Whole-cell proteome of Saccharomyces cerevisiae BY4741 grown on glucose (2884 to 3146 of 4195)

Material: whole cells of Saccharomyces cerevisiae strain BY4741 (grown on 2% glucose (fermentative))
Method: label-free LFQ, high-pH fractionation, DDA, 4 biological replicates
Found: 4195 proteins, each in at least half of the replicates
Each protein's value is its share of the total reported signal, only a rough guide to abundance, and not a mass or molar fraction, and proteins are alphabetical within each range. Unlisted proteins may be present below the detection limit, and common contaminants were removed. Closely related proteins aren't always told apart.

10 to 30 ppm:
AGC1 – Mitochondrial aspartate-glutamate transporter AGC1
AIM36 – Altered inheritance of mitochondria protein 36, mitochondrial
AIR2 – Protein AIR2
ALE1 – Lysophospholipid acyltransferase
APL1 – AP-2 complex subunit beta
ASK1 – DASH complex subunit ASK1
ATG1 – Serine/threonine-protein kinase ATG1
ATG23 – Autophagy-related protein 23
AVO1 – Target of rapamycin complex 2 subunit AVO1
BEM1 – Bud emergence protein 1
BIM1 – Protein BIM1
BIO2 – Biotin synthase, mitochondrial
BLI1 – Biogenesis of lysosome-related organelles complex 1 subunit BLI1
BNI1 – Protein BNI1
BRE2 – COMPASS component BRE2
BUD13 – Pre-mRNA-splicing factor CWC26
BUD27 – Bud site selection protein 27
BUD31 – Pre-mRNA-splicing factor BUD31
BUD6 – Bud site selection protein 6
CAB5 – Dephospho-CoA kinase CAB5
CBF2 – Centromere DNA-binding protein complex CBF3 subunit A
CBT1 – Cytochrome b termination protein 1
CDC9 – DNA ligase 1
CMR1 – DNA damage-binding protein CMR1
COG5 – Conserved oligomeric Golgi complex subunit 5
COS8/YIR043C/COS4/… – Protein COS8
CSN12 – Cop9 signalosome complex subunit 12
CTF19 – Inner kinetochore subunit CTF19
CTI6 – Histone deacetylase complex subunit CTI6
CTO1 – Cold tolerance protein 1
CUZ1 – CDC48-associated ubiquitin-like/zinc finger protein 1
CWC27 – Peptidyl-prolyl isomerase CWC27
DBF20 – Serine/threonine-protein kinase DBF20
DBP6 – ATP-dependent RNA helicase DBP6
DBP8 – ATP-dependent RNA helicase DBP8
DFG5 – Mannan endo-1,6-alpha-mannosidase DFG5
DOA4 – Ubiquitin carboxyl-terminal hydrolase 4
DOC1 – Anaphase-promoting complex subunit DOC1
DPH6 – Diphthine--ammonia ligase
DSC3 – DSC E3 ubiquitin ligase complex subunit 3
DSL1 – Protein transport protein DSL1
DSN1 – Kinetochore-associated protein DSN1
DUN1 – DNA damage response protein kinase DUN1
DYN1 – Dynein heavy chain, cytoplasmic
ECM10 – Heat shock protein SSC3, mitochondrial
ECM2 – Pre-mRNA-splicing factor SLT11
ECM25 – Protein ECM25
ECM30 – Protein ECM30
ECT1 – Ethanolamine-phosphate cytidylyltransferase
EGO2 – Protein EGO2
EMC4 – ER membrane protein complex subunit 4
ENV9 – Probable oxidoreductase ENV9
ERG3 – Delta(7)-sterol 5(6)-desaturase ERG3
ERG7 – Lanosterol synthase ERG7
ERJ5 – ER-localized J domain-containing protein 5
EXP1 – ER export of PMA1 protein 1
FAL1 – ATP-dependent RNA helicase FAL1
FAR3 – Factor arrest protein 3
FKH2 – Fork head protein homolog 2
FMP27 – Protein FMP27, mitochondrial
FYV10 – GID complex subunit 9
GAL80 – Galactose/lactose metabolism regulatory protein GAL80
GEF1 – Anion/proton exchange transporter GEF1
GEM1 – Mitochondrial Rho GTPase 1
GIS4 – Protein GIS4
GLE1 – mRNA export factor GLE1
GPC1 – Glycerophosphocholine acyltransferase 1
GTF1 – Glutamyl-tRNA(Gln) amidotransferase subunit F, mitochondrial
GTR1 – GTP-binding protein GTR1
GYP6 – GTPase-activating protein GYP6
HAA1 – Transcriptional activator HAA1
HCA4 – ATP-dependent RNA helicase HCA4
HCS1 – DNA polymerase alpha-associated DNA helicase A
HDA2 – HDA1 complex subunit 2
HER2 – Glutamyl-tRNA(Gln) amidotransferase subunit A, mitochondrial
HLJ1 – Protein HLJ1
HPC2 – Histone promoter control protein 2
HRD3 – ERAD-associated E3 ubiquitin-protein ligase component HRD3
IES1 – Ino eighty subunit 1
IKI1 – Elongator complex protein 5
IMP1 – Mitochondrial inner membrane protease subunit 1
INA17 – Inner membrane assembly complex subunit 17
INN1 – Ingression protein 1
IRA1 – Inhibitory regulator protein IRA1
ISM1 – Isoleucine--tRNA ligase, mitochondrial
IWR1 – RNA polymerase II nuclear localization protein IWR1
JIP5 – WD repeat-containing protein JIP5
KAP114 – Importin subunit beta-5
KIC1 – Serine/threonine-protein kinase KIC1
LAA2 – Clathrin adapter accessory protein LAA2
LAM4 – Membrane-anchored lipid-binding protein LAM4
LAS21 – GPI ethanolamine phosphate transferase 2
LCB5 – Sphingoid long chain base kinase 5
LEU2 – 3-isopropylmalate dehydrogenase
LMO1 – ELMO family protein LMO1
LRO1 – Phospholipid:diacylglycerol acyltransferase
MAD2 – Mitotic spindle checkpoint component MAD2
MAK10 – N-alpha-acetyltransferase 35, NatC auxiliary subunit
MDM10 – Mitochondrial distribution and morphology protein 10
MEF2 – Ribosome-releasing factor 2, mitochondrial
MEH1 – Protein MEH1
MHF1 – Inner kinetochore subunit MHF1
MMM1 – Maintenance of mitochondrial morphology protein 1
MON1 – Vacuolar fusion protein MON1
MRE11 – Double-strand break repair protein MRE11
MRH4 – ATP-dependent RNA helicase MRH4, mitochondrial
MRM2 – rRNA methyltransferase 2, mitochondrial
MRPL50 – Large ribosomal subunit protein bL9m
MRS4 – Mitochondrial RNA-splicing protein MRS4
MRX3 – MIOREX complex component 3
MSS2 – Protein MSS2, mitochondrial
MST1 – Threonine--tRNA ligase, mitochondrial
MTC5 – Maintenance of telomere capping protein 5
MTF2 – Mitochondrial translation factor 2
MVB12 – Multivesicular body sorting factor 12
NAT2 – Putative N-terminal acetyltransferase 2
NAT3 – N-terminal acetyltransferase B complex catalytic subunit NAT3
NGL1 – RNA exonuclease NGL1
NOC4 – Nucleolar complex protein 4
NOP14 – Nucleolar complex protein 14
NST1 – Stress response protein NST1
NUP192 – Nucleoporin NUP192
NUP42 – Nucleoporin NUP42
OCA5 – Oxidant-induced cell-cycle arrest protein 5
ORT1 – Mitochondrial ornithine transporter 1
OST6 – Dolichyl-diphosphooligosaccharide--protein glycosyltransferase subunit OST6
OTU2 – OTU domain-containing protein 2
PAC1 – Nuclear distribution protein PAC1
PET130 – Protein PET130
PET191 – Mitochondrial protein PET191
PEX1 – Peroxisomal ATPase PEX1
PEX29 – Peroxisomal membrane protein PEX29
PEX3 – Peroxisomal biogenesis factor 3
PGA2 – Processing of GAS1 and ALP protein 2
PGD1 – Mediator of RNA polymerase II transcription subunit 3
PIB1 – E3 ubiquitin-protein ligase PIB1
PMT6 – Dolichyl-phosphate-mannose--protein mannosyltransferase 6
PNG1 – Peptide-N(4)-(N-acetyl-beta-glucosaminyl)asparagine amidase
POG1 – Transcriptional activator POG1
POL2 – DNA polymerase epsilon catalytic subunit A
PRP18 – Pre-mRNA-splicing factor 18
PRP4 – U4/U6 small nuclear ribonucleoprotein PRP4
PRP40 – Pre-mRNA-processing protein PRP40
PRP9 – Pre-mRNA-splicing factor PRP9
PSY2 – Serine/threonine-protein phosphatase 4 regulatory subunit 3
PTA1 – Pre-tRNA-processing protein PTA1
RAM2 – Protein farnesyltransferase/geranylgeranyltransferase type-1 subunit alpha
RBA50 – RNA polymerase II-associated protein RBA50
RBS1 – RNA-binding suppressor of PAS kinase protein 1
RCO1 – Transcriptional regulatory protein RCO1
RER2 – Dehydrodolichyl diphosphate synthase complex subunit RER2
RGA2 – Rho-type GTPase-activating protein 2
RGL1 – RHO1 GEF localizing protein 1
RGR1 – Mediator of RNA polymerase II transcription subunit 14
RHO4 – GTP-binding protein RHO4
RIO1 – Serine/threonine-protein kinase RIO1
RIX1 – Pre-rRNA-processing protein RIX1
RKR1 – E3 ubiquitin-protein ligase listerin
RLM1 – Transcription factor RLM1
RMD1 – Sporulation protein RMD1
RMD5 – E3 ubiquitin-protein ligase RMD5
RMD9 – RNA-binding protein RMD9, mitochondrial
RMR1 – Reduced meiotic recombination protein 1
RNA15 – mRNA 3'-end-processing protein RNA15
RNH70 – RNA exonuclease 1
RPC11 – DNA-directed RNA polymerase III subunit RPC10
RPO31 – DNA-directed RNA polymerase III subunit RPC1
RQT4 – RQC trigger complex subunit RQT4
RRT2 – Diphthine methyltransferase
RSM10 – Small ribosomal subunit protein uS10m
RTS2 – Zinc finger protein RTS2
RTT106 – Histone chaperone RTT106
RTT107 – Regulator of Ty1 transposition protein 107
RUB1 – NEDD8-like protein RUB1
RXT3 – Transcriptional regulatory protein RXT3
SAM35 – Sorting assembly machinery 35 kDa subunit
SAM37 – Sorting assembly machinery 37 kDa subunit
SAP1 – Protein SAP1
SAP30 – Transcriptional regulatory protein SAP30
SCO2 – Protein SCO2, mitochondrial
SEC15 – Exocyst complex component SEC15
SET2 – Histone-lysine N-methyltransferase, H3 lysine-36 specific
SGF11 – SAGA complex subunit SGF11
SHG1 – COMPASS component SHG1
SHY1 – Cytochrome oxidase assembly protein SHY1
SIA1 – Protein SIA1
SIC1 – Protein SIC1
SIR3 – Regulatory protein SIR3
SLU7 – Pre-mRNA-splicing factor SLU7
SMC5 – Structural maintenance of chromosomes protein 5
SND1 – SRP-independent targeting protein 1
SNL1 – HSP70 co-chaperone SNL1
SNU56 – 56 kDa U1 small nuclear ribonucleoprotein component
SOP4 – Protein SOP4
SPB1 – 27S pre-rRNA (guanosine(2922)-2'-O)-methyltransferase
SPG4 – Stationary phase protein 4
SPO24 – Sporulation protein 24
SRN2 – Protein SRN2
SSK2 – MAP kinase kinase kinase SSK2
SSU72 – RNA polymerase II subunit A C-terminal domain phosphatase SSU72
STE11 – Serine/threonine-protein kinase STE11
STE12 – Protein STE12
STE13 – Dipeptidyl aminopeptidase A
SWC4 – SWR1-complex protein 4
SYO1 – Synchronized import protein 1
TAF8 – Transcription initiation factor TFIID subunit 8
TAH1 – TPR repeat-containing protein associated with Hsp90
TEL2 – Telomere length regulation protein TEL2
THI3 – Thiamine metabolism regulatory protein THI3
THP2 – THO complex subunit THP2
THP3 – Protein THP3
TIM21 – Mitochondrial import inner membrane translocase subunit TIM21
TIP20 – Protein transport protein TIP20
TRM10 – tRNA (guanine(9)-N1)-methyltransferase
TRM11 – tRNA (guanine(10)-N(2))-methyltransferase
TRM12 – tRNA wybutosine-synthesizing protein 2
TSR2 – Pre-rRNA-processing protein TSR2
TSR3 – 18S rRNA aminocarboxypropyltransferase
TYW3 – tRNA wybutosine-synthesizing protein 3
UBC5 – Ubiquitin-conjugating enzyme E2-16 kDa
UBC8 – Ubiquitin-conjugating enzyme E2-24 kDa
UBP12 – Ubiquitin carboxyl-terminal hydrolase 12
UBP7 – Ubiquitin carboxyl-terminal hydrolase 7
ULA1 – NEDD8-activating enzyme E1 regulatory subunit
UPF3 – Nonsense-mediated mRNA decay protein 3
USE1 – Protein transport protein USE1
UTP18 – U3 small nucleolar RNA-associated protein 18
VAC14 – Vacuole morphology and inheritance protein 14
VHR1 – Transcription factor VHR1
VPS34 – Phosphatidylinositol 3-kinase VPS34
VPS36 – Vacuolar protein-sorting-associated protein 36
VPS53 – Vacuolar protein sorting-associated protein 53
VPS54 – Vacuolar protein sorting-associated protein 54
VTA1 – Vacuolar protein sorting-associated protein VTA1
VTS1 – RNA-binding protein VTS1
WTM2 – Transcriptional modulator WTM2
YAT2 – Carnitine O-acetyltransferase YAT2
YBL059W – Uncharacterized protein YBL059W
YBR126W-A – Uncharacterized protein YBR126W-A
YBR197C – Uncharacterized protein YBR197C
YBR241C – Probable metabolite transport protein YBR241C
YFH1 – Frataxin homolog, mitochondrial
YGK1 – 5'-deoxynucleotidase YGK1
YGL185C – Putative 2-hydroxyacid dehydrogenase YGL185C
YHR122W – MIP18 family protein YHR122W
YIL002W-A – Uncharacterized protein YIL002W-A
YIP1 – Protein transport protein YIP1
YJL045W – Succinate dehydrogenase [ubiquinone] flavoprotein subunit 2, mitochondrial
YLF2 – Obg-like ATPase homolog
YLR126C – Putative glutamine amidotransferase YLR126C
YLR271W – Uncharacterized protein YLR271W
YML096W – Asparagine synthetase domain-containing protein YML096W
YMR087W – Probable ADP-ribose 1''-phosphate phosphatase YML087W
YMR1 – Phosphoinositide 3-phosphatase
YMR102C – WD repeat-containing protein YMR102C
YMR160W – Uncharacterized protein YMR160W
YOR304C-A – Uncharacterized protein YOR304C-A
YPL107W – UPF0651 protein YPL107W, mitochondrial
YPR011C – Uncharacterized mitochondrial carrier YPR011C
YSP3 – Subtilisin-like protease 3
YTA6 – Probable 26S proteasome subunit YTA6
YVC1 – Calcium channel YVC1
YVH1 – Tyrosine-protein phosphatase YVH1